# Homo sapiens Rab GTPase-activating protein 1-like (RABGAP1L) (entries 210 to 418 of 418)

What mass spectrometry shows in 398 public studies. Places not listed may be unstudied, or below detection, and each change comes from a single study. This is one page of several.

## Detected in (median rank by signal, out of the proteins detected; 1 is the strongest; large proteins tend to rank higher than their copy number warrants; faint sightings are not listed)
- HCT116 cells: no. 4200 of 7600 (8 studies, middle half 3100 to 5500)
- MM6 cells: no. 3800 of 5900 (1 study)
- BT-474 cells: no. 3800 of 6100 (3 studies, 3000 to 5600)
- hTERT RPE-1 cells: no. 4300 of 7800 (2 studies, 3900 to 4800)
- A549-hACE2 cells (Homo sapiens with Severe acute respiratory syndrome coronavirus 2): no. 4000 of 6700 (1 study)
- glioma stem cells: no. 4500 of 8500 (2 studies, 4400 to 4600)
- NCI-H660 cells: no. 4800 of 9500 (1 study)
- HaCaT cells: no. 4500 of 8400 (3 studies, 3800 to 5000)
- cardiac endothelial cells: no. 4500 of 8400 (1 study)
- kidney tubulointerstitium: no. 4100 of 6800 (1 study)
- medulloblastoma: no. 4300 of 7700 (2 studies, 3800 to 4900)
- MEG-01 cells: no. 4200 of 7300 (2 studies, 4100 to 4300)
- HPAC cells: no. 3900 of 6100 (1 study)
- 1321N1 cells: no. 5100 of 11000 (1 study)
- dermal fibroblasts: no. 4000 of 6400 (3 studies, 3900 to 4200)
- PL-21 cells: no. 3800 of 5700 (1 study)
- HEK293 cells: no. 4400 of 7700 (16 studies, middle half 4000 to 4700)
- Ewing sarcoma cells: no. 4300 of 7300 (1 study)
- jejunal mucosa: no. 4000 of 6400 (1 study)
- U2OS cells: no. 4500 of 8000 (5 studies, 3800 to 6000)
- EOL-1 cells: no. 3800 of 5900 (1 study)
- HUVEC: no. 4400 of 7500 (4 studies, 4100 to 4800)
- brain microvascular endothelial cells: no. 3900 of 5900 (2 studies, 2500 to 5200)
- HaCaT cells (Homo sapiens with Human alphaherpesvirus 1): no. 3800 of 5800 (1 study)
- A549-hACE2 cells: no. 4100 of 6700 (1 study)
- melanoma: no. 4400 of 7400 (2 studies, 3700 to 5000)
- synovial fibroblasts: no. 3900 of 6000 (1 study)
- SKM-1 cells: no. 3900 of 6000 (1 study)
- Merkel cell carcinoma xenograft tumor (Homo sapiens with Mus musculus): no. 5200 of 11000 (1 study)
- articular chondrocytes: no. 4300 of 7200 (1 study)
- MEL202 R625G-DEG cells: no. 4500 of 7900 (1 study)
- SW620 cells: no. 4300 of 7200 (1 study)
- induced pluripotent stem cells: no. 4600 of 8000 (4 studies, 3700 to 6700)
- colon goblet cells: no. 4200 of 6800 (1 study)
- MDA-MB-231-LM2 cells: no. 3800 of 5600 (1 study)
- lentoid bodies: no. 4800 of 8700 (1 study)
- SW1990 cells: no. 4300 of 7000 (1 study)
- kidney endothelial cells: no. 4800 of 8500 (1 study)
- midbrain organoids: no. 4100 of 6300 (1 study)
- SK-N-BE(2) cells: no. 4500 of 7600 (1 study)
- brain endothelial cells: no. 4800 of 8500 (1 study)
- iPSC-derived microglia: no. 4200 of 6700 (2 studies, 3800 to 4700)
- NCI-H1568 cells: no. 4400 of 7200 (1 study)
- HT-1080 cells: no. 4800 of 8500 (2 studies, 4100 to 5500)
- glioblastoma: no. 4700 of 8300 (2 studies, 3800 to 5700)
- LM2 cells: no. 4500 of 7400 (1 study)
- MOLT-4 cells: no. 4100 of 6100 (1 study)
- DU145 cells: no. 4100 of 6200 (2 studies, 3900 to 4400)
- SIG-M5 cells: no. 4000 of 5800 (1 study)
- HFFF2 cells: no. 4300 of 6700 (1 study)
- cardiac organoids: no. 4300 of 6600 (1 study)
- MIA PaCa-2 cells: no. 4400 of 7000 (3 studies, 3600 to 5400)
- HFFF-TERT fibroblasts (Homo sapiens with Human betaherpesvirus 5): no. 4700 of 7800 (1 study)
- mobilized peripheral blood CD34+ cells: no. 4800 of 8300 (1 study)
- Flp-In T-REx 293 cells: no. 4800 of 8300 (1 study)
- SEM cells: no. 4800 of 8100 (1 study)
- SW1463 cells: no. 5000 of 8600 (1 study)
- cervical squamous cell carcinoma cells: no. 4300 of 6300 (1 study)
- SUM159PT cells: no. 4300 of 6400 (2 studies, 3700 to 4800)
- hESC-derived organoids: no. 4500 of 7200 (1 study)
- microglia: no. 4600 of 7200 (1 study)
- LPS141 cells: no. 4400 of 6600 (1 study)
- PC-3 cells: no. 5100 of 9000 (1 study)
- pancreatic islets: no. 4500 of 6900 (1 study)
- colorectal cancer organoids: no. 4300 of 6200 (1 study)
- iPSC-derived endothelial cells: no. 4400 of 6700 (1 study)
- OV81.2 cells: no. 4600 of 7200 (1 study)
- JHOC-5 cells: no. 4500 of 6900 (2 studies, 3300 to 5700)
- MCF7 and T47D cells: no. 4700 of 7400 (1 study)
- pancreas: no. 4300 of 6200 (1 study)
- patient-derived tumoroids: no. 4400 of 6600 (1 study)
- ARPE-19 cells: no. 5000 of 8300 (1 study)
- breast: no. 4700 of 7300 (1 study)
- N/TERT-1 keratinocytes: no. 4600 of 6900 (1 study)
- leukemic stem/progenitor cells: no. 4900 of 7800 (1 study)
- Calu-3 cells (Homo sapiens with Severe acute respiratory syndrome coronavirus 2): no. 4800 of 7500 (2 studies)
- lung: no. 5200 of 8800 (1 study)
- LX-2 cells: no. 4700 of 7300 (2 studies, 4700 to 4800)
- LNCaP cells: no. 5200 of 8800 (1 study)
- endothelial colony forming cells: no. 5100 of 8300 (1 study)
- LNCaP AI cells: no. 4600 of 6700 (1 study)
- cholangiocytes: no. 4900 of 7500 (1 study)
- Hep3B2.1-7 cells: no. 4600 of 6600 (1 study)
- GAMG cells: no. 4700 of 7000 (2 studies, 4600 to 4900)
- A549 cells: no. 5100 of 8000 (8 studies, middle half 4000 to 5500)
- A375 cells: no. 4900 of 7500 (2 studies, 4100 to 5700)
- synovial membrane: no. 4800 of 7000 (1 study)
- SK-MEL-28 cells: no. 6000 of 11000 (1 study)
- DLD-1 cells: no. 5500 of 9300 (2 studies, 5400 to 5700)
- embryoid bodies: no. 5000 of 7200 (1 study)
- Huh7 cells: no. 6000 of 10000 (2 studies, 5900 to 6000)
- 293T cells: no. 5100 of 7600 (1 study)
- 293T cells (Homo sapiens with Severe acute respiratory syndrome coronavirus 2): no. 5100 of 7600 (1 study)
- MCF-7 cells: no. 5100 of 7300 (6 studies, 2000 to 5500)
- COR-L24 cells: no. 5600 of 8500 (1 study)
- HAP1 cells: no. 5500 of 8000 (4 studies, 4800 to 6500)
- HMC3 cells: no. 5700 of 8200 (1 study)
- A549 cells (Homo sapiens with Influenza A virus): no. 5900 of 8800 (2 studies)
- trophectoderm-like cells: no. 5800 of 8600 (1 study)
- iPSC-derived macrophages: no. 6100 of 9100 (1 study)
- T-REx-293 cells: no. 6000 of 8900 (1 study)

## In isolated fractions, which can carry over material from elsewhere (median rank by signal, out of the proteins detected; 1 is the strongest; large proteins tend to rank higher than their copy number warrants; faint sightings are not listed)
- HL-60 cells, nucleus: no. 370 of 1900 (1 study)
- KBM-7 cells, chromatin: no. 590 of 3200 (1 study)
- angular gyrus, sarkosyl-insoluble fraction: no. 720 of 4000 (1 study)

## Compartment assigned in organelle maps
- cytosol: Flp-In 293 cells, HEK293 cells, SGBS adipocytes, SGBS preadipocytes, iNeurons, A549 cells

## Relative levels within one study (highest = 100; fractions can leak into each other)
- haematopoietic and lymphoid cancer cell lines 100, stomach cancer cell lines 65, breast cancer cell lines 60, skin cancer cell lines 57, down to pleura cancer cell lines 30
- SK-BR-3 cells 100, HCC1937 cells 63, HCC1187 cells 60, LCC2 cells 51, down to HCC1954 cells 35
- induced pluripotent stem cells 100, HT-29 cells 62, RKO cells 18
- foreskin fibroblasts 100, embryoid bodies 58, embryonic stem cells 55
- foreskin fibroblasts 100, embryoid bodies 60, embryonic stem cells 52
- SD-1 cells 100, OCI-AML5 cells 89, MV4-11 cells 88, Mono-Mac-6 cells 74, down to RS4;11 cells 15
- 697 cells 100, COG-LL-356h cells 33, P30-OHKUBO cells 29, TALL-104 cells 23, down to TMD5 cells 12
- PANC-1 cells 100, AsPC-1 cells 96, HPAC cells 51, SW1990 cells 40, down to Panc 10.05 cells 20
- KURAMOCHI cells 100, NIH:OVCAR-3 cells 58, SK-OV-3 cells 58, A2780 cells 41, down to ES-2 cells 22

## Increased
- human A549-ACE2 cells | DZNep vs vehicle, mock-infected | quantified only in mock DZNep (n=4)
- human bone marrow reticulocytes vs human circulating reticulocytes isolated from peripheral blood | bone marrow (immature) reticulocytes vs circulating reticulocytes | 1.9x (n=4)
- human Calu-3 cells | SARS-CoV-2 infection (24 h) vs mock | 1.5x (n=3)
- chronically stimulated human primary CD8+ T cells expanded in culture | TWS119 (7 µmol/L) vs DMSO | 1.7x (n=3)
- 10-week cortical organoids differentiated from human induced pluripotent stem cells vs human induced pluripotent stem cells (UCLiOO017-A-1 line) | cortical organoids (IDMA medium) vs undifferentiated iPSCs | 3.8x (n=3)
- 10-week cortical organoids differentiated from human induced pluripotent stem cells vs human induced pluripotent stem cells (UCLiOO017-A-1 line) | cortical organoids (BrainPhys medium) vs undifferentiated iPSCs | 1.8x (n=3)
- human EW-7 Ewing sarcoma cells with doxycycline-inducible EWSR1-FLI1 shRNA | doxycycline-induced EWSR1-FLI1 knockdown vs untreated | 1.6x (n=3)
- patient-derived GNS166 glioma stem cells cultured as adherent neural stem cell cultures | 5 µM FRB44 vs untreated | 1.6x (n=4)
- induced hepatocytes differentiated from human iPSCs in culture vs human induced pluripotent stem cells | induced hepatocytes vs iPSCs, both control | quantified only in iHep control (n=5)
- human hiPSC-derived Ngn2-induced neurons vs human hiPSCs | Ngn2-induced neurons (18 days) vs hiPSCs | 5.2x (n=2)
- human iPSC-derived cells carrying doxycycline-inducible NGN2, cultured feeder-free | day 7 of neuronal induction vs undifferentiated iPSCs | 1.8x (n=3)
- human iPSC-derived cells carrying doxycycline-inducible NGN2, cultured feeder-free | day 14 of neuronal induction vs undifferentiated iPSCs | 1.8x (n=3)
- human iPSC-derived cardiomyocytes | day 60 vs day 5 of maturation, cTnC D65A mutant | 2.6x (n=3)
- human induced pluripotent stem cells differentiated into keratinocytes in culture | day 17 of differentiation vs day 0 | 1.7x (n=5)
- human KOLF2.1J iPSCs differentiated into neurons in culture | day 10 of neuronal differentiation vs undifferentiated iPSCs | 1.7x (n=5)
- human KOLF2.1J iPSCs differentiated into neurons in culture | day 14 of neuronal differentiation vs undifferentiated iPSCs | 1.7x (n=5)
- human KOLF2.1J iPSCs differentiated into neurons in culture | day 21 of neuronal differentiation vs undifferentiated iPSCs | 2.1x (n=5)
- human KOLF2.1J iPSCs differentiated into neurons in culture | day 28 of neuronal differentiation vs undifferentiated iPSCs | 2.3x (n=5)
- human Ff-I01 iPSCs differentiated into hepatocyte-like cells in 2D culture | day 13 of differentiation vs day 0 iPSCs | 1.7x (n=3)
- human Ff-I01 iPSCs differentiated into hepatocyte-like cells in 2D culture | day 21 of differentiation vs day 0 iPSCs | 1.5x (n=3)
- liver tissue from patients with hepatocellular carcinoma | hepatocellular carcinoma tumor vs adjacent non-tumor tissue | 2.4x (n=124)
- human LUHMES cells differentiated towards neurons in culture | day 15 of differentiation vs day 0, wild type | quantified only in WT day 15 (n=3)
- human MDA-MB-231 breast cancer cells | palbociclib (7 days) vs DMSO, in serum-containing medium | 1.4x (n=2)
- human MDA-MB-231 breast cancer cells | palbociclib (7 days) vs DMSO, serum-free medium for the last 24 h | 1.3x (n=3)
- human PANC-1 pancreatic cancer cells | RMC-7977 (168 h) vs DMSO | 1.6x (n=3)
- human ReNcell neural stem cells differentiated into neurons | day 18 vs day 0 of neuronal induction, 2D culture | 1.5x (n=2)
- primary human retinal endothelial cells | miR-143 mimic vs scrambled control miRNA | 1.6x (n=4)
- human SH-SY5Y neuroblastoma cells | differentiated vs undifferentiated, wild type | 1.6x (n=3)
- human naive pluripotent stem cells differentiated in 2D culture toward trophectoderm | 2% DMSO vs N2B27 medium without DMSO | 1.7x
- human U251 glioblastoma cells under continuous temozolomide treatment | temozolomide for 3 days vs untreated | 1.8x (n=5)
- human U251 glioblastoma cells under continuous temozolomide treatment | temozolomide for 6 days vs untreated | 2.3x (n=5)
- human U251 glioblastoma cells under continuous temozolomide treatment | temozolomide for 10 days vs untreated | 2x (n=5)
- human U251 glioblastoma cells under continuous temozolomide treatment | temozolomide for 13 days vs untreated | 2.1x (n=5)

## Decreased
- human 22Rv1 prostate cancer cells vs human RWPE-1 benign prostate epithelial cells | 22Rv1 prostate cancer cells vs benign RWPE-1 cells, both in MEM | 1.7x (n=3)
- primary B cells isolated from human peripheral blood and cultured | EBV infection (2 days) vs uninfected | 1.8x (n=3)
- primary B cells isolated from human peripheral blood and cultured | EBV infection (4 days) vs uninfected | 2.5x (n=3)
- primary B cells isolated from human peripheral blood and cultured | EBV infection (7 days) vs uninfected | 2.3x (n=3)
- primary B cells isolated from human peripheral blood and cultured | EBV infection (14 days) vs uninfected | 2.2x (n=3)
- primary B cells isolated from human peripheral blood and cultured | EBV infection (28 days) vs uninfected | 2.2x (n=3)
- embryoid bodies differentiated from human hi12 iPSCs vs human hi12 induced pluripotent stem cells | embryoid bodies vs iPSCs | 1.9x (n=3)
- frontal cortex tissue homogenates from human donors | Alzheimer's disease (Braak 4-6) vs non-demented controls (Braak 0-3) | 1.5x (n=30)
- human HCT116 colorectal cancer cells | BRG1 knockout after 8 months vs early time point | 1.7x (n=2)
- human HCT116 cells | indisulam (24 h) vs DMSO | 2.1x (n=6)
- human HEK293T cells | OX40L overexpression vs wild type | 1.9x (n=4)
- human HEK293T cells | chronic heat stress 39 °C for 1 day vs 37 °C, wild type | 1.7x (n=3)
- hepatic progenitor cells (day 9 of differentiation) derived from human embryonic stem cells | HNF4A DNA-binding domain deletion vs wild type, at day 9 | 2x (n=4)
- hepatic progenitor cells (day 9 of differentiation) derived from human embryonic stem cells | HNF4A SUMO consensus motif mutant (K365R, D367A) vs wild type, at day 9 | quantified only in Day 9 WT (n=4)
- human induced pluripotent stem cells 201B7 vs human dermal fibroblasts HDF1388 in culture | iPSC 201B7 vs parental dermal fibroblasts | 2.6x (n=3)
- human KOLF2.1J iPSCs differentiated into neurons in culture | day 3 of neuronal differentiation vs undifferentiated iPSCs | 1.6x (n=5)
- human Ff-I01 iPSCs differentiated into hepatocyte-like cells in 2D culture | day 7 of differentiation vs day 0 iPSCs | 2x (n=3)
- human Ff-I01 iPSCs differentiated into hepatocyte-like cells in 2D culture | day 9 of differentiation vs day 0 iPSCs | 1.4x (n=3)
- immortalized human KM155C25 skeletal muscle satellite cells | differentiation day 1 (24 h) vs proliferating myoblasts (day -1) | 1.3x (n=3)
- immortalized human KM155C25 skeletal muscle satellite cells | differentiation day 2 (48 h) vs proliferating myoblasts (day -1) | 1.5x (n=3)
- immortalized human KM155C25 skeletal muscle satellite cells | differentiation day 3 (72 h) vs proliferating myoblasts (day -1) | 1.5x (n=3)
- immortalized human KM155C25 skeletal muscle satellite cells | differentiation day 4 (96 h) vs proliferating myoblasts (day -1) | 1.6x (n=3)
- human LNCaP prostate cancer cells vs human RWPE-1 benign prostate epithelial cells | LNCaP prostate cancer cells vs benign RWPE-1 cells, both in MEM | 3x (n=3)
- human MCF7 breast cancer cells | tamoxifen-resistant (TAMR) vs parental, both serum-starved and unstimulated | 1.6x (n=3)
- human MCF7 breast cancer cells | tamoxifen-resistant (TAMR) cells with 4-hydroxytamoxifen vs parental cells in normal medium | 1.6x (n=3)
- primary human myotubes differentiated in culture from skeletal muscle myoblasts in serum-free medium | day 10 vs day 1 of differentiation, with IGF1 | 2x (n=4)
- human induced pluripotent stem cell-derived retinal pigment epithelium monolayers | 12 h after enzymatic dissociation vs undissociated monolayer | 1.3x (n=3)
- human induced pluripotent stem cell-derived retinal pigment epithelium monolayers | 48 h after enzymatic dissociation vs undissociated monolayer | 1.8x (n=3)
- human SEM B-cell acute lymphoblastic leukemia cells carrying an auxin-inducible degron on CTCF | CTCF degradation by IAA (24 h) vs untreated | 1.6x (n=3)
- human SEM B-cell acute lymphoblastic leukemia cells carrying an auxin-inducible degron on CTCF | CTCF degradation by IAA (48 h) vs untreated | 2.2x (n=3)

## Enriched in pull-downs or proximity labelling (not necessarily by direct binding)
- streptavidin pull-downs of biotinylated proteins from human HEK293 DPP9 knockout Flp-In T-REx cells | HA-miniTurboID-DPP9 S730A pull-down vs cells without bait, both with thapsigargin | quantified only in mTB-DPP9 S730A bait (n=2)
- anti-HA pull-downs from human HEK293T cells | HA-GABARAP-L2 WT pull-down vs HA-only control | quantified only in GABARAP-L2 WT (n=3)
- anti-HA pull-downs from human HEK293T cells | HA-GABARAP-L2 S87/88A pull-down vs HA-only control | quantified only in S87/88A (n=3)
- anti-HA pull-downs from human HEK293T cells | HA-GABARAP-L2 S87/88D pull-down vs HA-only control | quantified only in S87/88D (n=3)
- streptavidin pull-downs of biotinylated proteins from human U87-MG cells expressing doxycycline-induced MX2 constructs with TurboID | MX2-TurboID fusion vs TurboID released from MX2 (T2A control), both infected with HSV-1 | quantified only in MX2 HSV-1 (n=4)

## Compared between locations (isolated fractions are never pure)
- Homo sapiens CD4+ T cells | membrane/organelle fraction vs cytosol, resting cells | 2.3x lower (n=3)
- Homo sapiens | fibroblasts vs iPSCs | 3.1x lower (n=3)
- Homo sapiens | foreskin fibroblasts vs H9 embryonic stem cells | 1.8x higher (n=3)
- Homo sapiens | foreskin fibroblasts vs HS980 embryonic stem cells | 1.9x higher (n=3)
- Homo sapiens HEK293F cells | nuclear fraction vs cytoplasmic fraction | 2.7x lower (n=4)
- Homo sapiens | HT-29 cells vs iPSCs | 1.6x lower (n=3)
- Homo sapiens | KURAMOCHI vs OVSAHO cells | 3.3x higher (n=6)
- Homo sapiens | KURAMOCHI vs NIHOVCAR3 cells | 1.7x higher (n=6)
- Homo sapiens | KURAMOCHI vs CAOV3 cells | quantified only in KURAMOCHI (n=6)
- Homo sapiens | RKO cells vs iPSCs | 5.4x lower (n=3)

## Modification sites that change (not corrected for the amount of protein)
- S11 phosphorylation (Q5R372): human SU-DHL-4 cells | additional 10% serum (10 min) vs untreated | 190x higher (n=4)
- S119 phosphorylation (A0A0C4DG54): human skin-derived mast cells cultured from skin | SCF (8 min) vs untreated | 1.9x higher (n=3)
- S119 phosphorylation (A0A0C4DG54): human skin-derived mast cells cultured from skin | SCF (30 min) vs untreated | 2x higher (n=3)
- S119 phosphorylation (A0A0C4DG54): human skin-derived mast cells cultured from foreskin tissue | SCF (8 min) vs untreated | 1.9x higher (n=3)
- S119 phosphorylation (A0A0C4DG54): human skin-derived mast cells cultured from foreskin tissue | SCF (30 min) vs untreated | 2x higher (n=3)
- S292 phosphorylation (Q5R372): human BL-2 Burkitt lymphoma cells | 30 min anti-IgM stimulation vs unstimulated, both with DMSO solvent | 2x higher (n=2)
- S490 phosphorylation (Q5R372): human BL-2 Burkitt lymphoma cells | 30 min anti-IgM stimulation vs unstimulated, both with DMSO solvent | 1.4x lower (n=2)
- S490 phosphorylation (Q5R372): human PANC-1 pancreatic carcinoma cells | vvDD-IL2 vaccinia virus infection vs mock | 1.5x lower (n=4)
- S490 phosphorylation (Q5R372): differentiated human SGBS adipocytes at day 12 vs human SGBS preadipocytes | differentiated adipocytes (solvent) vs preadipocytes | 2x higher (n=4)
- S66 phosphorylation (Q5R372): human BL-2 Burkitt lymphoma cells | 30 min anti-IgM stimulation vs unstimulated, both with DMSO solvent | 1.8x higher (n=2)
- S71 phosphorylation (Q5R372): human DLD-1 cells | 10% serum (10 min) vs untreated | 46x higher (n=4)
- T533 phosphorylation (Q5R372): human BL-2 Burkitt lymphoma cells | 30 min anti-IgM stimulation vs unstimulated, both with DMSO solvent | 1.6x higher (n=2)
- Y455 phosphotyrosine (Q5R372): human TMD8 lymphoma cells expressing BTK | BTK L528W vs wild-type BTK, both DMSO-treated | 1.5x lower (n=2)
- Y455 phosphotyrosine (Q5R372): human TMD8 lymphoma cells expressing BTK | pirtobrutinib vs DMSO in wild-type BTK cells | 1.6x higher (n=2)
- Y455 phosphotyrosine (Q5R372): human TMD8 lymphoma cells expressing BTK | pirtobrutinib vs DMSO in BTK L528W cells | 1.5x higher (n=3)
- Y455 tyrosine phosphorylation (Q5R372): human TMD8 B-cell lymphoma cells expressing analog-sensitive CSK-T266G | 3-IB-PP1 (15 min) vs DMSO | 1.8x lower (n=2)
- Y455 tyrosine phosphorylation (Q5R372): human TMD8 B-cell lymphoma cells expressing analog-sensitive CSK-T266G | 3-IB-PP1 (120 min) vs DMSO | 1.6x lower (n=2)